Title: ARMC10 – Armadillo repeat containing 10 in Equus caballus

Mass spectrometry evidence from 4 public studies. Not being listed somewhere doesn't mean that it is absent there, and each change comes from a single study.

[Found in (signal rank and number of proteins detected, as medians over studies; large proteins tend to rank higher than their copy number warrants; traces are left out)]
endometrium | #770 of 2000 (1 study)
myofibroblasts | #1700 of 3200 (1 study)
superficial digital flexor tendon | #2100 of 4600 (1 study)
common digital extensor tendon | #2200 of 3800 (1 study)
right atrium | #2500 of 4800 (1 study)
deep digital flexor tendon | #2400 of 3900 (1 study)
left ventricle | #2600 of 4500 (1 study)
left atrium | #2700 of 4500 (1 study)
right ventricle | #2800 of 4600 (1 study)